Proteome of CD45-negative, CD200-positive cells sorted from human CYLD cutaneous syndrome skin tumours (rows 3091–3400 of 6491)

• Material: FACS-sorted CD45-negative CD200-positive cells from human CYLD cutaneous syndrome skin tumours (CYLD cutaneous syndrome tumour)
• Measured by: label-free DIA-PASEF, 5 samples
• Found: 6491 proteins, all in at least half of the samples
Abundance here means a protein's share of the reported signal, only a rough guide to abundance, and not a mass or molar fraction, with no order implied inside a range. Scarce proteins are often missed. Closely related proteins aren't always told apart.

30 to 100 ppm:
• AAMP – Angio-associated migratory cell protein [Q13685]
• ABTB3 – Ankyrin repeat- and BTB/POZ domain-containing protein 3 [A6QL63]
• ACAP2 – Arf-GAP with coiled-coil, ANK repeat and PH domain-containing protein 2 [Q15057]
• ACSS2 – Acetyl-coenzyme A synthetase, cytoplasmic [Q9NR19]
• ACYP2 – Acylphosphatase-2 [P14621]
• ADCY5 – Adenylate cyclase type 5 [O95622]
• AFAP1 – Actin filament-associated protein 1 [Q8N556]
• AFG2A – ATPase family gene 2 protein homolog A [Q8NB90]
• AGPAT3 – 1-acyl-sn-glycerol-3-phosphate acyltransferase gamma [Q9NRZ7]
• AKAP13 – A-kinase anchor protein 13 [Q12802]
• AKAP17A – A-kinase anchor protein 17A [Q02040]
• AKAP8 – A-kinase anchor protein 8 [O43823]
• AKAP9 – A-kinase anchor protein 9 [Q99996]
• AKT1S1 – Proline-rich AKT1 substrate 1 [Q96B36]
• ALG1 – Chitobiosyldiphosphodolichol beta-mannosyltransferase [Q9BT22]
• ALKBH5 – RNA demethylase ALKBH5 [Q6P6C2]
• ANO1 – Anoctamin-1 [Q5XXA6]
• AOC3 – Amine oxidase [copper-containing] 3 [Q16853]
• APOA1 – Apolipoprotein A-I [P02647]
• APP – Amyloid-beta precursor protein [P05067]
• ARB2A – Cotranscriptional regulator ARB2A [Q8WUF8]
• ARHGEF37 – Rho guanine nucleotide exchange factor 37 [A1IGU5]
• ARID2 – AT-rich interactive domain-containing protein 2 [Q68CP9]
• ARVCF – Splicing regulator ARVCF [O00192]
• ASL – Argininosuccinate lyase [P04424]
• ATG3 – Ubiquitin-like-conjugating enzyme ATG3 [Q9NT62]
• ATP5MJ – ATP synthase F(0) complex subunit j, mitochondrial [P56378]
• ATP6AP2 – Renin receptor [O75787]
• AZGP1 – Zinc-alpha-2-glycoprotein [P25311]
• BCKDHB – 2-oxoisovalerate dehydrogenase subunit beta, mitochondrial [P21953]
• BCL2 – Apoptosis regulator Bcl-2 [P10415]
• BET1 – BET1 homolog [O15155]
• BNIP1 – Vesicle transport protein SEC20 [Q12981]
• BOD1L1 – Biorientation of chromosomes in cell division protein 1-like 1 [Q8NFC6]
• BPTF – Nucleosome-remodeling factor subunit BPTF [Q12830]
• BRD2 – Bromodomain-containing protein 2 [P25440]
• BYSL – Bystin [Q13895]
• C4B – Complement C4-B [P0C0L5]
• CALML5 – Calmodulin-like protein 5 [Q9NZT1]
• CAMK2G – Calcium/calmodulin-dependent protein kinase type II subunit gamma [Q13555]
• CARD19 – Caspase recruitment domain-containing protein 19 [Q96LW7]
• CAST – Calpastatin [P20810]
• CCDC124 – Coiled-coil domain-containing protein 124 [Q96CT7]
• CCNY – Cyclin-Y [Q8ND76]
• CDC42BPB – Serine/threonine-protein kinase MRCK beta [Q9Y5S2]
• CDC42BPG – Serine/threonine-protein kinase MRCK gamma [Q6DT37]
• CDK4 – Cyclin-dependent kinase 4 [P11802]
• CDK5 – Cyclin-dependent kinase 5 [Q00535]
• CDK9 – Cyclin-dependent kinase 9 [P50750]
• CDKAL1 – Threonylcarbamoyladenosine tRNA methylthiotransferase [Q5VV42]
• CHD2 – Chromodomain-helicase-DNA-binding protein 2 [O14647]
• CHRAC1 – Chromatin accessibility complex protein 1 [Q9NRG0]
• CIZ1 – Cip1-interacting zinc finger protein [Q9ULV3]
• CLCC1 – Chloride channel CLIC-like protein 1 [Q96S66]
• CLN6 – Ceroid-lipofuscinosis neuronal protein 6 [Q9NWW5]
• CLNS1A – Methylosome subunit pICln [P54105]
• CLPB – Mitochondrial disaggregase [Q9H078]
• COMTD1 – Catechol O-methyltransferase domain-containing protein 1 [Q86VU5]
• CORO7 – Coronin-7 [P57737]
• CREBBP – CREB-binding protein [Q92793]
• CSRP2 – Cysteine and glycine-rich protein 2 [Q16527]
• CTSC – Dipeptidyl peptidase 1 [P53634]
• CUL2 – Cullin-2 [Q13617]
• CUL4A – Cullin-4A [Q13619]
• CXADR – Coxsackievirus and adenovirus receptor [P78310]
• DCD – Dermcidin [P81605]
• DCK – Deoxycytidine kinase [P27707]
• DCLK1 – Serine/threonine-protein kinase DCLK1 [O15075]
• DGKA – Diacylglycerol kinase alpha [P23743]
• DHTKD1 – 2-oxoadipate dehydrogenase complex component E1 [Q96HY7]
• DHX37 – Probable ATP-dependent RNA helicase DHX37 [Q8IY37]
• DMD – Dystrophin [P11532]
• DNASE2 – Deoxyribonuclease-2-alpha [O00115]
• DNTTIP2 – Deoxynucleotidyltransferase terminal-interacting protein 2 [Q5QJE6]
• DPY19L3 – Protein C-mannosyl-transferase DPY19L3 [Q6ZPD9]
• DRAP1 – Dr1-associated corepressor [Q14919]
• DSN1 – Kinetochore-associated protein DSN1 homolog [Q9H410]
• EEA1 – Early endosome antigen 1 [Q15075]
• EHHADH – Peroxisomal bifunctional enzyme [Q08426]
• ELP1 – Elongator complex protein 1 [O95163]
• EPN3/EPN1 – Epsin-3 [Q9H201]
• EPPK1 – Epiplakin [P58107]
• ERCC2 – General transcription and DNA repair factor IIH helicase subunit XPD [P18074]
• ERGIC2 – Endoplasmic reticulum-Golgi intermediate compartment protein 2 [Q96RQ1]
• EXOC1 – Exocyst complex component 1 [Q9NV70]
• EXOC2 – Exocyst complex component 2 [Q96KP1]
• EXOC7 – Exocyst complex component 7 [Q9UPT5]
• EXOSC9 – Exosome complex component RRP45 [Q06265]
• FAM20B – Glycosaminoglycan xylosylkinase [O75063]
• FAM50A – Protein FAM50A [Q14320]
• FARP2 – FERM, ARHGEF and pleckstrin domain-containing protein 2 [O94887]
• FBXO17 – F-box only protein 17 [Q96EF6]
• FIBP – Acidic fibroblast growth factor intracellular-binding protein [O43427]
• FKBP15 – FK506-binding protein 15 [Q5T1M5]
• FLG2 – Filaggrin-2 [Q5D862]
• FNDC3B – Fibronectin type III domain-containing protein 3B [Q53EP0]
• FUT11 – GDP-fucose protein O-fucosyltransferase 4 [Q495W5]
• FZD7 – Frizzled-7 [O75084]
• GAMT – Guanidinoacetate N-methyltransferase [Q14353]
• GAPVD1 – GTPase-activating protein and VPS9 domain-containing protein 1 [Q14C86]
• GBP1 – Guanylate-binding protein 1 [P32455]
• GCLM – Glutamate--cysteine ligase regulatory subunit [P48507]
• GFOD2 – Glucose-fructose oxidoreductase domain-containing protein 2 [Q3B7J2]
• GGA3/GGA2/GGA1 – ADP-ribosylation factor-binding protein GGA3 [Q9NZ52]
• GGT7 – Glutathione hydrolase 7 [Q9UJ14]
• GK – Glycerol kinase [P32189]
• GLE1 – mRNA export factor GLE1 [Q53GS7]
• GLRX3 – Glutaredoxin-3 [O76003]
• GMEB1 – Glucocorticoid modulatory element-binding protein 1 [Q9Y692]
• GMEB2 – Glucocorticoid modulatory element-binding protein 2 [Q9UKD1]
• GMPPA – Mannose-1-phosphate guanylyltransferase regulatory subunit alpha [Q96IJ6]
• GOLGA7 – Golgin subfamily A member 7 [Q7Z5G4]
• GTF2F1 – General transcription factor IIF subunit 1 [P35269]
• GTF3C3 – General transcription factor 3C polypeptide 3 [Q9Y5Q9]
• HIF1AN – Hypoxia-inducible factor 1-alpha inhibitor [Q9NWT6]
• HIP1 – Huntingtin-interacting protein 1 [O00291]
• HK2 – Hexokinase-2 [P52789]
• HMG20A – High mobility group protein 20A [Q9NP66]
• HSPA14 – Heat shock 70 kDa protein 14 [Q0VDF9]
• HSPH1 – Heat shock protein 105 kDa [Q92598]
• IFIH1 – Interferon-induced helicase C domain-containing protein 1 [Q9BYX4]
• IMP3 – U3 small nucleolar ribonucleoprotein protein IMP3 [Q9NV31]
• INSR/IGF1R – Insulin receptor [P06213]
• INTS13 – Integrator complex subunit 13 [Q9NVM9]
• INTS2 – Integrator complex subunit 2 [Q9H0H0]
• INTS8 – Integrator complex subunit 8 [Q75QN2]
• ISY1 – Pre-mRNA-splicing factor ISY1 homolog [Q9ULR0]
• ITGA9 – Integrin alpha-9 [Q13797]
• ITGB6 – Integrin beta-6 [P18564]
• KCTD18 – BTB/POZ domain-containing protein KCTD18 [Q6PI47]
• KIF13B – Kinesin-like protein KIF13B [Q9NQT8]
• KIF2A – Kinesin-like protein KIF2A [O00139]
• KLC1 – Kinesin light chain 1 [Q07866]
• KPNA3/KPNA4 – Importin subunit alpha-4 [O00505]
• KRI1 – Protein KRI1 homolog [Q8N9T8]
• KRT23 – Keratin, type I cytoskeletal 23 [Q9C075]
• KRT85 – Keratin, type II cuticular Hb5 [P78386]
• LACTB – Serine beta-lactamase-like protein LACTB, mitochondrial [P83111]
• LAMB2 – Laminin subunit beta-2 [P55268]
• LANCL2 – LanC-like protein 2 [Q9NS86]
• LCMT1 – Leucine carboxyl methyltransferase 1 [Q9UIC8]
• LIPT2 – Octanoyl-[acyl-carrier-protein]:protein N-octanoyltransferase LIPT2, mitochondrial [A6NK58]
• LRP1 – Prolow-density lipoprotein receptor-related protein 1 [Q07954]
• LTF – Lactotransferrin [P02788]
• LXN – Latexin [Q9BS40]
• MAP1S – Microtubule-associated protein 1S [Q66K74]
• MAP3K7 – Mitogen-activated protein kinase kinase kinase 7 [O43318]
• MARK2 – Serine/threonine-protein kinase MARK2 [Q7KZI7]
• MAZ – Myc-associated zinc finger protein [P56270]
• MBD2 – Methyl-CpG-binding domain protein 2 [Q9UBB5]
• MDN1 – Midasin [Q9NU22]
• MEAF6 – Chromatin modification-related protein MEAF6 [Q9HAF1]
• MEAK7 – MTOR-associated protein MEAK7 [Q6P9B6]
• MED23 – Mediator of RNA polymerase II transcription subunit 23 [Q9ULK4]
• METTL26 – Methyltransferase-like 26 [Q96S19]
• MICU1 – Calcium uptake protein 1, mitochondrial [Q9BPX6]
• MLYCD – Malonyl-CoA decarboxylase, mitochondrial [O95822]
• MRPL28 – Large ribosomal subunit protein bL28m [Q13084]
• MRPL53 – Large ribosomal subunit protein mL53 [Q96EL3]
• MRPL55 – Large ribosomal subunit protein mL55 [Q7Z7F7]
• MRPS10 – Small ribosomal subunit protein uS10m [P82664]
• MRPS26 – Small ribosomal subunit protein mS26 [Q9BYN8]
• MRRF – Ribosome-recycling factor, mitochondrial [Q96E11]
• MSH3 – DNA mismatch repair protein Msh3 [P20585]
• MTG1 – Mitochondrial ribosome-associated GTPase 1 [Q9BT17]
• MYCBP2 – E3 ubiquitin-protein ligase MYCBP2 [O75592]
• MYO1E – Unconventional myosin-Ie [Q12965]
• NDUFAF7 – Protein arginine methyltransferase NDUFAF7, mitochondrial [Q7L592]
• NIPSNAP3B – Protein NipSnap homolog 3B [Q9BS92]
• NISCH – Nischarin [Q9Y2I1]
• NOC4L – Nucleolar complex protein 4 homolog [Q9BVI4]
• NOL11 – Nucleolar protein 11 [Q9H8H0]
• NOP14 – Nucleolar protein 14 [P78316]
• NPEPL1 – Probable aminopeptidase NPEPL1 [Q8NDH3]
• NQO2 – Ribosyldihydronicotinamide dehydrogenase [quinone] [P16083]
• NR2C2 – Nuclear receptor subfamily 2 group C member 2 [P49116]
• NRAS/HRAS – GTPase NRas [P01111]
• NSMCE3 – Non-structural maintenance of chromosomes element 3 homolog [Q96MG7]
• NUDT14 – Uridine diphosphate glucose pyrophosphatase NUDT14 [O95848]
• NXN – Nucleoredoxin [Q6DKJ4]
• OARD1 – ADP-ribose glycohydrolase OARD1 [Q9Y530]
• OBSL1 – Obscurin-like protein 1 [O75147]
• ODR4 – Protein odr-4 homolog [Q5SWX8]
• OSBPL1A – Oxysterol-binding protein-related protein 1 [Q9BXW6]
• OXSM – 3-oxoacyl-[acyl-carrier-protein] synthase, mitochondrial [Q9NWU1]
• PAK1IP1 – p21-activated protein kinase-interacting protein 1 [Q9NWT1]
• PALS2 – Protein PALS2 [Q9NZW5]
• PARD3 – Partitioning defective 3 homolog [Q8TEW0]
• PARD6G – Partitioning defective 6 homolog gamma [Q9BYG4]
• PATL1 – Protein PAT1 homolog 1 [Q86TB9]
• PCYOX1L – Prenylcysteine oxidase 1-like [Q8NBM8]
• PDXDC1 – Pyridoxal-dependent decarboxylase domain-containing protein 1 [Q6P996]
• PDZD11 – PDZ domain-containing protein 11 [Q5EBL8]
• PHF2 – Lysine-specific demethylase PHF2 [O75151]
• PHKG2 – Phosphorylase b kinase gamma catalytic chain, liver/testis isoform [P15735]
• PHLDB1 – Pleckstrin homology-like domain family B member 1 [Q86UU1]
• PIP4K2C – Phosphatidylinositol 5-phosphate 4-kinase type-2 gamma [Q8TBX8]
• PLA2G4C – Cytosolic phospholipase A2 gamma [Q9UP65]
• PLCD1 – 1-phosphatidylinositol 4,5-bisphosphate phosphodiesterase delta-1 [P51178]
• PNPLA8 – Calcium-independent phospholipase A2-gamma [Q9NP80]
• POLD1 – DNA polymerase delta catalytic subunit [P28340]
• POLG2 – DNA polymerase subunit gamma-2 [Q9UHN1]
• POLR3E – DNA-directed RNA polymerase III subunit RPC5 [Q9NVU0]
• POP4 – Ribonuclease P protein subunit p29 [O95707]
• PPAT – Amidophosphoribosyltransferase [Q06203]
• PPM1K – Protein phosphatase Mn(2+)-dependent 1K [Q8N3J5]
• PPWD1 – Peptidylprolyl isomerase domain and WD repeat-containing protein 1 [Q96BP3]
• PRRC2C – Protein PRRC2C [Q9Y520]
• PTP4A1 – Protein tyrosine phosphatase type IVA 1 [Q93096]
• PTPRE – Receptor-type tyrosine-protein phosphatase epsilon [P23469]
• PUS1 – Pseudouridylate synthase 1 homolog [Q9Y606]
• RAB3GAP1 – Rab3 GTPase-activating protein catalytic subunit [Q15042]
• RAB3GAP2 – Rab3 GTPase-activating protein non-catalytic subunit [Q9H2M9]
• RALB – Ras-related protein Ral-B [P11234]
• RAP2B – Ras-related protein Rap-2b [P61225]
• RBBP8 – DNA endonuclease RBBP8 [Q99708]
• RFC2 – Replication factor C subunit 2 [P35250]
• RHBDD1 – Rhomboid-related protein 4 [Q8TEB9]
• RHEB – GTP-binding protein Rheb [Q15382]
• RIOX1 – Ribosomal oxygenase 1 [Q9H6W3]
• RNF13 – E3 ubiquitin-protein ligase RNF13 [O43567]
• RPF1 – Ribosome production factor 1 [Q9H9Y2]
• RPP25L – Ribonuclease P protein subunit p25-like protein [Q8N5L8]
• RUSF1 – RUS family member 1 [Q96GQ5]
• SAMD1 – Sterile alpha motif domain-containing protein 1 [Q6SPF0]
• SAP30L – Histone deacetylase complex subunit SAP30L [Q9HAJ7]
• SAR1B – Small COPII coat GTPase SAR1B [Q9Y6B6]
• SCAMP4 – Secretory carrier-associated membrane protein 4 [Q969E2]
• SEC61G – Protein transport protein Sec61 subunit gamma [P60059]
• SELENBP1 – Methanethiol oxidase [Q13228]
• SEPHS2 – Selenide, water dikinase 2 [Q99611]
• SGTA – Small glutamine-rich tetratricopeptide repeat-containing protein alpha [O43765]
• SLC25A40 – Mitochondrial glutathione transporter SLC25A40 [Q8TBP6]
• SLC27A4 – Long-chain fatty acid transport protein 4 [Q6P1M0]
• SLC3A2 – Amino acid transporter heavy chain SLC3A2 [P08195]
• SLC67A1 – Solute carrier family 67 member A1 [Q96BI1]
• SMAD1/SMAD5 – Mothers against decapentaplegic homolog 1 [Q15797]
• SMIM20 – Small integral membrane protein 20 [Q8N5G0]
• SMS – Spermine synthase [P52788]
• SNTB1 – Beta-1-syntrophin [Q13884]
• SNX27 – Sorting nexin-27 [Q96L92]
• SPEN – Msx2-interacting protein [Q96T58]
• SPOUT1 – 28S rRNA (uridine-N(3))-methyltransferase [Q5T280]
• SRP54 – Signal recognition particle subunit SRP54 [P61011]
• STAMBP – STAM-binding protein [O95630]
• STARD3NL – STARD3 N-terminal-like protein [O95772]
• STAU1 – Double-stranded RNA-binding protein Staufen homolog 1 [O95793]
• STEAP3 – Metalloreductase STEAP3 [Q658P3]
• STRBP – Spermatid perinuclear RNA-binding protein [Q96SI9]
• STRIP1 – Striatin-interacting protein 1 [Q5VSL9]
• STRN – Striatin [O43815]
• STRN3 – Striatin-3 [Q13033]
• SUMF1 – Formylglycine-generating enzyme [Q8NBK3]
• SYT16 – Synaptotagmin-16 [Q17RD7]
• TACO1 – Translational activator of cytochrome c oxidase 1 [Q9BSH4]
• TACSTD2 – Tumor-associated calcium signal transducer 2 [P09758]
• TASP1 – Threonine aspartase 1 [Q9H6P5]
• TBC1D23 – TBC1 domain family member 23 [Q9NUY8]
• TBP – TATA-box-binding protein [P20226]
• TCEAL5/TCEAL6/TCEAL3 – Transcription elongation factor A protein-like 5 [Q5H9L2]
• TERF2IP – Telomeric repeat-binding factor 2-interacting protein 1 [Q9NYB0]
• THEM4 – Acyl-coenzyme A thioesterase THEM4 [Q5T1C6]
• THOC7 – THO complex subunit 7 [Q6I9Y2]
• TJP1 – Tight junction protein 1 [Q07157]
• TLE3 – Transducin-like enhancer protein 3 [Q04726]
• TMEM167A – Protein kish-A [Q8TBQ9]
• TMEM231 – Transmembrane protein 231 [Q9H6L2]
• TMEM263 – Transmembrane protein 263 [Q8WUH6]
• TMEM268 – Transmembrane protein 268 [Q5VZI3]
• TMEM30A – Cell cycle control protein 50A [Q9NV96]
• TOR1B – Torsin-1B [O14657]
• TOX4 – TOX high mobility group box family member 4 [O94842]
• TPRKB – EKC/KEOPS complex subunit TPRKB [Q9Y3C4]
• TRADD – Tumor necrosis factor receptor type 1-associated DEATH domain protein [Q15628]
• TRAPPC5 – Trafficking protein particle complex subunit 5 [Q8IUR0]
• TRIM21 – E3 ubiquitin-protein ligase TRIM21 [P19474]
• TRIM22 – E3 ubiquitin-protein ligase TRIM22 [Q8IYM9]
• TSPYL5 – Testis-specific Y-encoded-like protein 5 [Q86VY4]
• TTC19 – Tetratricopeptide repeat protein 19, mitochondrial [Q6DKK2]
• TUSC3 – Dolichyl-diphosphooligosaccharide--protein glycosyltransferase subunit TUSC3 [Q13454]
• UBE3A – Ubiquitin-protein ligase E3A [Q05086]
• UBE4A – Ubiquitin conjugation factor E4 A [Q14139]
• UBXN7 – UBX domain-containing protein 7 [O94888]
• UHRF2 – E3 ubiquitin-protein ligase UHRF2 [Q96PU4]
• UNK – RING finger protein unkempt homolog [Q9C0B0]
• USE1 – Vesicle transport protein USE1 [Q9NZ43]
• USP47 – Ubiquitin carboxyl-terminal hydrolase 47 [Q96K76]
• UTP14A – U3 small nucleolar RNA-associated protein 14 homolog A [Q9BVJ6]
• VAMP3 – Vesicle-associated membrane protein 3 [Q15836]
• VAMP8 – Vesicle-associated membrane protein 8 [Q9BV40]
• VANGL2 – Vang-like protein 2 [Q9ULK5]
• VAV2 – Guanine nucleotide exchange factor VAV2 [P52735]
• VPS13C – Intermembrane lipid transfer protein VPS13C [Q709C8]
• VPS18 – Vacuolar protein sorting-associated protein 18 homolog [Q9P253]
• VPS72 – Vacuolar protein sorting-associated protein 72 homolog [Q15906]
• VTI1B – Vesicle transport through interaction with t-SNAREs homolog 1B [Q9UEU0]
• WASHC5 – WASH complex subunit 5 [Q12768]
• YEATS4 – YEATS domain-containing protein 4 [O95619]
• YME1L1 – ATP-dependent zinc metalloprotease YME1L1 [Q96TA2]
• ZC3H15 – Zinc finger CCCH domain-containing protein 15 [Q8WU90]
• ZC3H4 – Zinc finger CCCH domain-containing protein 4 [Q9UPT8]
• ZCRB1 – Zinc finger CCHC-type and RNA-binding motif-containing protein 1 [Q8TBF4]
• ZKSCAN1 – Zinc finger protein with KRAB and SCAN domains 1 [P17029]
• ZMYM3 – Zinc finger MYM-type protein 3 [Q14202]
• ZMYND8 – MYND-type zinc finger-containing chromatin reader ZMYND8 [Q9ULU4]
• ZNF316 – Zinc finger protein 316 [A6NFI3]
• ZNF362 – Zinc finger protein 362 [Q5T0B9]
• ZNF512B – Zinc finger protein 512B [Q96KM6]
• ZNF574 – Zinc finger protein 574 [Q6ZN55]
• ZNF787 – Zinc finger protein 787 [Q6DD87]